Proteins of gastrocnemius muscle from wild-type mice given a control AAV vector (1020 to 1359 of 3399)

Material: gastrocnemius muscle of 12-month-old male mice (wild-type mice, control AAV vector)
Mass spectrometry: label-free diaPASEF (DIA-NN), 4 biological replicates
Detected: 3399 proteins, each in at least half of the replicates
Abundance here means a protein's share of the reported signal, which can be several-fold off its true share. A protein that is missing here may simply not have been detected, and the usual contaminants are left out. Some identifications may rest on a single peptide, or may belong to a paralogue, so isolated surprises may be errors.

rank,gene,protein_name,amount (ppm),detected_in
1020,Dync1i2,Cytoplasmic dynein 1 intermediate chain 2,90,4/4
1021,Sptbn1,"Spectrin beta chain, non-erythrocytic 1",90,4/4
1022,Cyb5r1,NADH-cytochrome b5 reductase 1,90,4/4
1023,Psmc6,26S proteasome regulatory subunit 10B,90,4/4
1024,Gpc1,Glypican-1,90,4/4
1025,Homer1,Homer protein homolog 1,90,4/4
1026,Ssr4,Translocon-associated protein subunit delta,90,4/4
1027,Lmcd1,LIM and cysteine-rich domains protein 1,89,4/4
1028,Mecr,"Enoyl-[acyl-carrier-protein] reductase, mitochondrial",89,4/4
1029,Pcbp1,Poly(rC)-binding protein 1,89,4/4
1030,Uso1,General vesicular transport factor p115,89,4/4
1031,Mpc1,Mitochondrial pyruvate carrier 1,89,4/4
1032,Ctsb,Cathepsin B,89,4/4
1033,Tor1aip1,Torsin-1A-interacting protein 1,89,4/4
1034,Ube2g1,Ubiquitin-conjugating enzyme E2 G1,89,4/4
1035,Igfbp5,Insulin-like growth factor-binding protein 5,88,4/4
1036,Hp,Haptoglobin,88,4/4
1037,Csde1,Cold shock domain-containing protein E1,88,4/4
1038,Txlnb,Beta-taxilin,88,4/4
1039,Cct5,T-complex protein 1 subunit epsilon,88,4/4
1040,Elob,Elongin-B,88,4/4
1041,Mapkapk2,MAP kinase-activated protein kinase 2,88,4/4
1042,Actr2,Actin-related protein 2,88,4/4
1043,Ahsg,Alpha-2-HS-glycoprotein,88,4/4
1044,Pon3,Serum paraoxonase/lactonase 3,88,4/4
1045,Ddx3x,ATP-dependent RNA helicase DDX3X,88,4/4
1046,Lman1,Protein ERGIC-53,88,4/4
1047,Vps25,Vacuolar protein-sorting-associated protein 25,88,4/4
1048,Rpl5,Large ribosomal subunit protein uL18,88,4/4
1049,Scrn2,Secernin-2,87,4/4
1050,Rras2,Ras-related protein R-Ras2,87,4/4
1051,Eif3e,Eukaryotic translation initiation factor 3 subunit E,86,4/4
1052,Cops3,COP9 signalosome complex subunit 3,86,4/4
1053,Psmb6,Proteasome subunit beta type-6,86,4/4
1054,Bpnt1,"3'(2'),5'-bisphosphate nucleotidase 1",86,4/4
1055,Memo1,Protein MEMO1,86,4/4
1056,Prkag1,5'-AMP-activated protein kinase subunit gamma-1,86,4/4
1057,Dnajb5,DnaJ homolog subfamily B member 5,86,4/4
1058,Rps17,Small ribosomal subunit protein eS17,85,4/4
1059,Coq3,"Ubiquinone biosynthesis O-methyltransferase, mitochondrial",85,4/4
1060,Coro6,Coronin-6,85,4/4
1061,Xirp1,Xin actin-binding repeat-containing protein 1,85,4/4
1062,H6pd,GDH/6PGL endoplasmic bifunctional protein,85,4/4
1063,Myo1c,Unconventional myosin-Ic,85,4/4
1064,Tmem182,Transmembrane protein 182,85,4/4
1065,Rtcb,RNA-splicing ligase RtcB homolog,85,4/4
1066,Mmut,"Methylmalonyl-CoA mutase, mitochondrial",85,4/4
1067,Nt5c3a,Cytosolic 5'-nucleotidase 3A,84,4/4
1068,Synj2bp,Synaptojanin-2-binding protein,84,4/4
1069,Xpnpep1,Xaa-Pro aminopeptidase 1,84,4/4
1070,Plin4,Perilipin-4,84,4/4
1071,Lgalsl,Galectin-related protein,83,4/4
1072,Htra2,"Serine protease HTRA2, mitochondrial",83,4/4
1073,Cyb5b,Cytochrome b5 type B,83,4/4
1074,Rps8,Small ribosomal subunit protein eS8,83,4/4
1075,Tppp3,Tubulin polymerization-promoting protein family member 3,83,4/4
1076,Slc25a13,"Electrogenic aspartate/glutamate antiporter SLC25A13, mitochondrial",83,4/4
1077,Hbb-b2,Hemoglobin subunit beta-2,83,3/4
1078,Rab1a/Rab1b,Ras-related protein Rab-1A,82,4/4
1079,Kyat1,Kynurenine--oxoglutarate transaminase 1,82,4/4
1080,Eif6,Eukaryotic translation initiation factor 6,82,4/4
1081,Vwa8,von Willebrand factor A domain-containing protein 8,82,4/4
1082,Fmo1,Flavin-containing monooxygenase 1,82,4/4
1083,Bcam,Basal cell adhesion molecule,82,4/4
1084,Rraga,Ras-related GTP-binding protein A,82,4/4
1085,Dcakd,Dephospho-CoA kinase domain-containing protein,82,4/4
1086,Rpl6,Large ribosomal subunit protein eL6,82,4/4
1087,Rab1b,Ras-related protein Rab-1B,82,4/4
1088,Fn1,Fibronectin,82,4/4
1089,Bpnt2,"Golgi-resident adenosine 3',5'-bisphosphate 3'-phosphatase",82,4/4
1090,Rps19,Small ribosomal subunit protein eS19,82,4/4
1091,Maoa,Amine oxidase [flavin-containing] A,82,4/4
1092,Emc1,ER membrane protein complex subunit 1,82,4/4
1093,Dap3,Small ribosomal subunit protein mS29,81,4/4
1094,Them6,Protein THEM6,81,4/4
1095,Itih5,Inter-alpha-trypsin inhibitor heavy chain H5,81,4/4
1096,Epm2a,Laforin,81,4/4
1097,Npepl1,Probable aminopeptidase NPEPL1,81,4/4
1098,Nol9,Polynucleotide 5'-hydroxyl-kinase NOL9,81,4/4
1099,Rtn4ip1,"NAD(P)H oxidoreductase RTN4IP1, mitochondrial",81,4/4
1100,Mtarc2,Mitochondrial amidoxime reducing component 2,80,4/4
1101,Ube3a,Ubiquitin-protein ligase E3A,80,4/4
1102,Fbxo6,F-box only protein 6,80,4/4
1103,Armt1,Damage-control phosphatase ARMT1,80,4/4
1104,Rad21,Double-strand-break repair protein rad21 homolog,80,4/4
1105,Fis1,Mitochondrial fission 1 protein,80,4/4
1106,Pycr3,Pyrroline-5-carboxylate reductase 3,80,4/4
1107,Anxa3,Annexin A3,80,4/4
1108,Epdr1,Mammalian ependymin-related protein 1,80,4/4
1109,Parva/Parvb,Alpha-parvin,80,4/4
1110,Eif3i,Eukaryotic translation initiation factor 3 subunit I,80,4/4
1111,Ppp6c,Serine/threonine-protein phosphatase 6 catalytic subunit,80,4/4
1112,Vps4b/Vps4a,Vacuolar protein sorting-associated protein 4B,79,4/4
1113,Ilk,Scaffold protein ILK,79,4/4
1114,Cct7,T-complex protein 1 subunit eta,79,4/4
1115,Rab12,Ras-related protein Rab-12,79,4/4
1116,Ephx2,Bifunctional epoxide hydrolase 2,78,4/4
1117,Sqor,"Sulfide:quinone oxidoreductase, mitochondrial",78,4/4
1118,Nt5c1a,Cytosolic 5'-nucleotidase 1A,78,4/4
1119,Ak2,"Adenylate kinase 2, mitochondrial",78,4/4
1120,Eml1,Echinoderm microtubule-associated protein-like 1,78,4/4
1121,Cd99l2,CD99 antigen-like protein 2,78,4/4
1122,Txnrd2,"Thioredoxin reductase 2, mitochondrial",78,4/4
1123,Fahd2a,"Oxaloacetate tautomerase Fahd2a, mitochondrial",78,4/4
1124,Cpne3,Copine-3,78,4/4
1125,Nap1l4,Nucleosome assembly protein 1-like 4,77,4/4
1126,Eif3f,Eukaryotic translation initiation factor 3 subunit F,77,4/4
1127,Napa,Alpha-soluble NSF attachment protein,77,4/4
1128,Itga7,Integrin alpha-7,77,4/4
1129,Nucb1,Nucleobindin-1,76,4/4
1130,Mylk,"Myosin light chain kinase, smooth muscle",76,4/4
1131,Tmem43,Transmembrane protein 43,76,4/4
1132,Mup18/Mup17/Mup6/…,Major urinary protein 18,76,4/4
1133,Cops7a,COP9 signalosome complex subunit 7a,76,4/4
1134,Pmm2,Phosphomannomutase 2,76,4/4
1135,Csrp1,Cysteine and glycine-rich protein 1,75,4/4
1136,Arpc5l,Actin-related protein 2/3 complex subunit 5-like protein,75,4/4
1137,Hnrnpc,Heterogeneous nuclear ribonucleoproteins C1/C2,75,4/4
1138,Canx,Calnexin,75,4/4
1139,Pzp,Pregnancy zone protein,75,4/4
1140,Fahd1,"Oxaloacetate tautomerase FAHD1, mitochondrial",75,4/4
1141,Ppp1r1a,Protein phosphatase 1 regulatory subunit 1A,75,4/4
1142,Tmed9,Transmembrane emp24 domain-containing protein 9,75,4/4
1143,Prxl2a,Peroxiredoxin-like 2A,75,4/4
1144,Ddx6,Probable ATP-dependent RNA helicase DDX6,75,4/4
1145,Larp1,La-related protein 1,74,4/4
1146,Ndufa3,NADH dehydrogenase [ubiquinone] 1 alpha subcomplex subunit 3,74,4/4
1147,Septin7,Septin-7,74,4/4
1148,Itgb6,Integrin beta-6,74,4/4
1149,Ppt1,Palmitoyl-protein thioesterase 1,74,4/4
1150,Art1,GPI-linked NAD(P)(+)--arginine ADP-ribosyltransferase 1,74,4/4
1151,Mcts1,Malignant T-cell-amplified sequence 1,74,4/4
1152,Ipo5,Importin-5,74,4/4
1153,Eif3m,Eukaryotic translation initiation factor 3 subunit M,73,4/4
1154,Usp9x,Ubiquitin carboxyl-terminal hydrolase 9X,73,4/4
1155,Dpysl3,Dihydropyrimidinase-related protein 3,73,3/4
1156,Mlec,Malectin,73,4/4
1157,Slirp,"SRA stem-loop-interacting RNA-binding protein, mitochondrial",73,4/4
1158,Dpt,Dermatopontin,73,4/4
1159,Hspb8,Heat shock protein beta-8,73,4/4
1160,Sbk2,Serine/threonine-protein kinase SBK2,73,4/4
1161,Dhrs7b,Dehydrogenase/reductase SDR family member 7B,73,4/4
1162,Agpat1,1-acyl-sn-glycerol-3-phosphate acyltransferase alpha,72,4/4
1163,Smc1a,Structural maintenance of chromosomes protein 1A,72,4/4
1164,Prune1,Exopolyphosphatase PRUNE1,72,4/4
1165,RtcA,RNA 3'-terminal phosphate cyclase,72,4/4
1166,Ehd1,EH domain-containing protein 1,72,4/4
1167,Hnrnpd,Heterogeneous nuclear ribonucleoprotein D0,72,4/4
1168,Fermt2,Fermitin family homolog 2,72,4/4
1169,Helz,Probable helicase with zinc finger domain,72,3/4
1170,Abce1,ATP-binding cassette sub-family E member 1,72,4/4
1171,Cul3,Cullin-3,72,4/4
1172,Pgam1,Phosphoglycerate mutase 1,72,4/4
1173,Cand1,Cullin-associated NEDD8-dissociated protein 1,72,4/4
1174,Sgcb,Beta-sarcoglycan,72,4/4
1175,Ssr1,Translocon-associated protein subunit alpha,72,4/4
1176,Man2a2,Alpha-mannosidase 2x,72,4/4
1177,Nek7,Serine/threonine-protein kinase Nek7,72,4/4
1178,Arfgap2,ADP-ribosylation factor GTPase-activating protein 2,71,4/4
1179,Hars1,"Histidine--tRNA ligase, cytoplasmic",71,4/4
1180,Psmd5,26S proteasome non-ATPase regulatory subunit 5,71,4/4
1181,Sorbs2,Sorbin and SH3 domain-containing protein 2,71,4/4
1182,Tomm40l,Mitochondrial import receptor subunit TOM40B,71,4/4
1183,Usp15,Ubiquitin carboxyl-terminal hydrolase 15,71,4/4
1184,Taco1,Translational activator of cytochrome c oxidase 1,71,4/4
1185,Asph,Aspartyl/asparaginyl beta-hydroxylase,71,4/4
1186,Nt5dc3,5'-nucleotidase domain-containing protein 3,71,4/4
1187,Crk,Adapter molecule crk,71,4/4
1188,Cops6,COP9 signalosome complex subunit 6,71,4/4
1189,Ufd1,Ubiquitin recognition factor in ER-associated degradation protein 1,71,4/4
1190,Arpc2,Actin-related protein 2/3 complex subunit 2,71,4/4
1191,Creg1,Protein CREG1,71,4/4
1192,Plaa,Phospholipase A-2-activating protein,71,4/4
1193,Nfs1,Cysteine desulfurase,71,4/4
1194,Hint3,Adenosine 5'-monophosphoramidase HINT3,71,4/4
1195,Steap4,Metalloreductase STEAP4,71,4/4
1196,Nt5c,"5'(3')-deoxyribonucleotidase, cytosolic type",71,4/4
1197,Nsfl1c,NSFL1 cofactor p47,71,4/4
1198,Ppp1cb,Serine/threonine-protein phosphatase PP1-beta catalytic subunit,71,4/4
1199,Adi1,Acireductone dioxygenase,71,4/4
1200,Uggt1,UDP-glucose:glycoprotein glucosyltransferase 1,71,4/4
1201,Snrpb/Snrpn,Small nuclear ribonucleoprotein-associated protein B,70,4/4
1202,Eif4b,Eukaryotic translation initiation factor 4B,70,4/4
1203,Timm21,Mitochondrial import inner membrane translocase subunit Tim21,70,4/4
1204,Pitrm1,"Presequence protease, mitochondrial",70,4/4
1205,Ddx5,Probable ATP-dependent RNA helicase DDX5,70,4/4
1206,Nans,N-acetylneuraminate-9-phosphate synthase,70,4/4
1207,Cul4a,Cullin-4A,70,4/4
1208,Myh11/Myh10,Myosin-11,70,4/4
1209,Cul1,Cullin-1,70,4/4
1210,Dtna,Dystrobrevin alpha,70,4/4
1211,Wfs1,Wolframin,70,4/4
1212,Rpl19,Large ribosomal subunit protein eL19,70,4/4
1213,App,Amyloid-beta precursor protein,70,4/4
1214,Tars3,"Threonine--tRNA ligase 2, cytoplasmic",70,4/4
1215,Atad3a,ATPase family AAA domain-containing protein 3A,70,4/4
1216,Eif3j1/Eif3j2,Eukaryotic translation initiation factor 3 subunit J-A,70,4/4
1217,C3,Complement C3,70,4/4
1218,Ces1d,Carboxylesterase 1D,70,4/4
1219,U2af2,Splicing factor U2AF 65 kDa subunit,70,4/4
1220,Rps29,Small ribosomal subunit protein uS14,69,4/4
1221,Hnrnpm,Heterogeneous nuclear ribonucleoprotein M,69,4/4
1222,Ahsa1,Activator of 90 kDa heat shock protein ATPase homolog 1,69,4/4
1223,Rab21,Ras-related protein Rab-21,69,4/4
1224,Ube2k,Ubiquitin-conjugating enzyme E2 K,69,4/4
1225,Hsd17b11,Estradiol 17-beta-dehydrogenase 11,69,4/4
1226,Lactb,"Serine beta-lactamase-like protein LACTB, mitochondrial",69,4/4
1227,Sumo2/Sumo3,Small ubiquitin-related modifier 2,69,4/4
1228,Tmpo,"Lamina-associated polypeptide 2, isoforms beta/delta/epsilon/gamma",69,4/4
1229,Cops8,COP9 signalosome complex subunit 8,69,4/4
1230,Kpnb1,Importin subunit beta-1,69,4/4
1231,Usp4/Usp15,Ubiquitin carboxyl-terminal hydrolase 4,69,4/4
1232,Msra,Mitochondrial peptide methionine sulfoxide reductase,69,4/4
1233,Ap2b1,AP-2 complex subunit beta,69,4/4
1234,Pter,N-acetyltaurine hydrolase,69,4/4
1235,Rab18,Ras-related protein Rab-18,69,4/4
1236,Arpc3,Actin-related protein 2/3 complex subunit 3,68,4/4
1237,Rps5,Small ribosomal subunit protein uS7,68,4/4
1238,Lzic,Protein LZIC,68,4/4
1239,Vps35,Vacuolar protein sorting-associated protein 35,68,4/4
1240,Myl12b/Myl9,Myosin regulatory light chain 12B,68,4/4
1241,Appl1,DCC-interacting protein 13-alpha,68,4/4
1242,Coq7,"NADPH-dependent 3-demethoxyubiquinone 3-hydroxylase, mitochondrial",68,4/4
1243,Mri1,Methylthioribose-1-phosphate isomerase,68,4/4
1244,Tln1,Talin-1,68,4/4
1245,Abhd16a,Phosphatidylserine lipase ABHD16A,68,4/4
1246,Smurf1,E3 ubiquitin-protein ligase SMURF1,67,4/4
1247,Cma1,Chymase,67,4/4
1248,Ncln,BOS complex subunit NCLN,67,4/4
1249,Hsd17b4,Peroxisomal multifunctional enzyme type 2,67,4/4
1250,Metap1,Methionine aminopeptidase 1,67,4/4
1251,S100b,Protein S100-B,67,4/4
1252,Nit1,Deaminated glutathione amidase,67,4/4
1253,Fxr1,RNA-binding protein FXR1,67,4/4
1254,Nid2/Nid1,Nidogen-2,67,4/4
1255,Dctn1,Dynactin subunit 1,67,4/4
1256,Eml2,Echinoderm microtubule-associated protein-like 2,67,4/4
1257,D2hgdh,"D-2-hydroxyglutarate dehydrogenase, mitochondrial",67,4/4
1258,Mapre1,Microtubule-associated protein RP/EB family member 1,67,4/4
1259,Rpia,Ribose-5-phosphate isomerase,67,4/4
1260,Abcf1,ATP-binding cassette sub-family F member 1,67,4/4
1261,Naxe,NAD(P)H-hydrate epimerase,67,4/4
1262,Tln2,Talin-2,67,4/4
1263,Ighg2b,Immunoglobulin heavy constant gamma 2B,67,4/4
1264,Atpaf1,ATP synthase mitochondrial F1 complex assembly factor 1,67,4/4
1265,Rcsd1,CapZ-interacting protein,67,4/4
1266,G3bp1,Ras GTPase-activating protein-binding protein 1,67,4/4
1267,Gss,Glutathione synthetase,67,4/4
1268,Lnpk,Endoplasmic reticulum junction formation protein lunapark,66,4/4
1269,Acadsb,"Short/branched chain specific acyl-CoA dehydrogenase, mitochondrial",66,4/4
1270,Cltb,Clathrin light chain B,66,4/4
1271,Rad23a/Rad23b,UV excision repair protein RAD23 homolog A,66,4/4
1272,Eif3l,Eukaryotic translation initiation factor 3 subunit L,66,4/4
1273,RTRAF,"RNA transcription, translation and transport factor protein",66,4/4
1274,Vps26a/Vps26b,Vacuolar protein sorting-associated protein 26A,66,4/4
1275,Dnajb4,DnaJ homolog subfamily B member 4,66,4/4
1276,Pnp,Purine nucleoside phosphorylase,66,4/4
1277,Arl3,ADP-ribosylation factor-like protein 3,66,4/4
1278,Myh14,Myosin-14,66,4/4
1279,Pdk4,"[Pyruvate dehydrogenase (acetyl-transferring)] kinase isozyme 4, mitochondrial",66,4/4
1280,Sirt5,"NAD-dependent protein deacylase sirtuin-5, mitochondrial",66,4/4
1281,Acot9,"Acyl-coenzyme A thioesterase 9, mitochondrial",66,4/4
1282,Blvrb,Flavin reductase (NADPH),66,4/4
1283,Orm2/Orm1,Alpha-1-acid glycoprotein 2,66,4/4
1284,Fgb,Fibrinogen beta chain,65,4/4
1285,Psmb4,Proteasome subunit beta type-4,65,4/4
1286,Nudt3,Diphosphoinositol polyphosphate phosphohydrolase 1,65,4/4
1287,Hrg,Histidine-rich glycoprotein,65,4/4
1288,Tpsb2,Tryptase beta-2,65,4/4
1289,Nptn,Neuroplastin,65,4/4
1290,Ttll12,Tubulin--tyrosine ligase-like protein 12,65,4/4
1291,Tars1,"Threonine--tRNA ligase 1, cytoplasmic",64,4/4
1292,Rbbp4/Rbbp7,Histone-binding protein RBBP4,64,4/4
1293,Bcap31,B-cell receptor-associated protein 31,64,4/4
1294,Acy1,Aminoacylase-1,64,4/4
1295,Huwe1,E3 ubiquitin-protein ligase HUWE1,64,4/4
1296,Snd1,Staphylococcal nuclease domain-containing protein 1,64,4/4
1297,Thop1,Thimet oligopeptidase,64,4/4
1298,Psmd12,26S proteasome non-ATPase regulatory subunit 12,64,4/4
1299,Mkrn2,E3 ubiquitin-protein ligase makorin-2,64,4/4
1300,Obsl1,Obscurin-like protein 1,64,4/4
1301,Nlrx1,NLR family member X1,64,4/4
1302,Sel1l,Protein sel-1 homolog 1,63,3/4
1303,Pcyt1a,Choline-phosphate cytidylyltransferase A,63,4/4
1304,Ehd3/Ehd1,EH domain-containing protein 3,63,4/4
1305,Rpl15,Large ribosomal subunit protein eL15,63,4/4
1306,Zmpste24,CAAX prenyl protease 1 homolog,63,4/4
1307,Hspa1b/Hspa1a,Heat shock 70 kDa protein 1B,63,4/4
1308,Sumf1,Formylglycine-generating enzyme,63,3/4
1309,Ap2m1,AP-2 complex subunit mu,63,4/4
1310,Tra2b,Transformer-2 protein homolog beta,63,4/4
1311,Cox20,"Cytochrome c oxidase assembly protein COX20, mitochondrial",63,4/4
1312,Mtx2,Metaxin-2,63,4/4
1313,Lonp1,"Lon protease homolog, mitochondrial",63,4/4
1314,Ppp3ca,Protein phosphatase 3 catalytic subunit alpha,63,4/4
1315,Ppcs,Phosphopantothenate--cysteine ligase,63,4/4
1316,Mtm1,Myotubularin,63,4/4
1317,Cp,Ceruloplasmin,63,4/4
1318,Rab6a,Ras-related protein Rab-6A,63,4/4
1319,Kpna3,Importin subunit alpha-4,63,4/4
1320,Abcc9,ATP-binding cassette sub-family C member 9,63,4/4
1321,Eif1a/Eif1ax,Eukaryotic translation initiation factor 1A,63,4/4
1322,Osbp,Oxysterol-binding protein 1,62,4/4
1323,Hnrnpa0,Heterogeneous nuclear ribonucleoprotein A0,62,4/4
1324,Nherf2,Na(+)/H(+) exchange regulatory cofactor NHE-RF2,62,4/4
1325,Akap1,"A-kinase anchor protein 1, mitochondrial",62,4/4
1326,Metap2,Methionine aminopeptidase 2,62,4/4
1327,Fitm2,Acyl-coenzyme A diphosphatase FITM2,62,4/4
1328,Actr1a/Actr1b,Alpha-centractin,62,4/4
1329,Hnrnpa1,Heterogeneous nuclear ribonucleoprotein A1,62,4/4
1330,Nploc4,Nuclear protein localization protein 4 homolog,62,4/4
1331,Hdhd5,Haloacid dehalogenase-like hydrolase domain-containing 5,62,4/4
1332,Plxdc2,Plexin domain-containing protein 2,62,4/4
1333,Suclg2,"Succinate--CoA ligase [GDP-forming] subunit beta, mitochondrial",62,4/4
1334,Sec31b,Protein transport protein Sec31B,62,4/4
1335,Ube2i,SUMO-conjugating enzyme UBC9,62,4/4
1336,Mecp2,Methyl-CpG-binding protein 2,61,4/4
1337,Acsl6,Long-chain-fatty-acid--CoA ligase 6,61,4/4
1338,Rasip1,Ras-interacting protein 1,61,3/4
1339,Ephb6,Ephrin type-B receptor 6,61,3/4
1340,Agpat3,1-acyl-sn-glycerol-3-phosphate acyltransferase gamma,61,4/4
1341,Add3,Gamma-adducin,61,4/4
1342,Vwa1,von Willebrand factor A domain-containing protein 1,61,4/4
1343,Dnaja3,"DnaJ homolog subfamily A member 3, mitochondrial",61,4/4
1344,Cpne1,Copine-1,61,4/4
1345,Psma2,Proteasome subunit alpha type-2,61,4/4
1346,Rab14,Ras-related protein Rab-14,61,4/4
1347,Arpc4,Actin-related protein 2/3 complex subunit 4,61,4/4
1348,Tsc2,Tuberin,60,4/4
1349,Ddx39b,Spliceosome RNA helicase Ddx39b,60,4/4
1350,Bcs1l,Mitochondrial chaperone BCS1,60,4/4
1351,Mustn1,Musculoskeletal embryonic nuclear protein 1,60,4/4
1352,Tardbp,TAR DNA-binding protein 43,60,4/4
1353,Aoc3,Amine oxidase [copper-containing] 3,60,4/4
1354,Pdcd10,Programmed cell death protein 10,60,4/4
1355,Rtn3,Reticulon-3,60,4/4
1356,Farsa,Phenylalanine--tRNA ligase alpha subunit,60,4/4
1357,Hddc2,5'-deoxynucleotidase HDDC2,60,4/4
1358,Tatdn1,Deoxyribonuclease TATDN1,60,4/4
1359,Gpx1,Glutathione peroxidase 1,60,4/4